== MRPS7 (Small ribosomal subunit protein uS7m), Bos taurus ==

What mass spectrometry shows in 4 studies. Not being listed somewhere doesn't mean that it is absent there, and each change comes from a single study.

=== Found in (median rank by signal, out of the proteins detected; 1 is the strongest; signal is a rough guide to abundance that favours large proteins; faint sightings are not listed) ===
myoblasts | rank 1300 of 4800 (1 study)
granulosa cells | rank 1800 of 4100 (1 study)
kidney | rank 2400 of 5200 (1 study)

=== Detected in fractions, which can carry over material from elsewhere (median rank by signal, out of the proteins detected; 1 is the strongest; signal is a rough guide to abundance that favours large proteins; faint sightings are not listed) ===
heart, mitochondria | rank 580 of 3500 (1 study)